# Xenopus laevis ckap5-a – Cytoskeleton-associated protein 5-A [Q9PT63]

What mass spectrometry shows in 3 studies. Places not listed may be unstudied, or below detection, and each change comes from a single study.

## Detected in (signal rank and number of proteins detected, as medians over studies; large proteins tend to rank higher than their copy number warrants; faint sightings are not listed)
oocytes [rank 1400 of 5100 (1 study)]

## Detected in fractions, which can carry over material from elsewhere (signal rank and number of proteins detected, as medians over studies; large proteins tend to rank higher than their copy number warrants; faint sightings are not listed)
egg extract, sucrose gradient fraction [rank 530 of 2000 (1 study)]

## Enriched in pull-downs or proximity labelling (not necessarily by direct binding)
SCAI-C antibody pull-down vs control IgG, in antibody pull-downs from Xenopus laevis egg extract: 4.2× (n=4)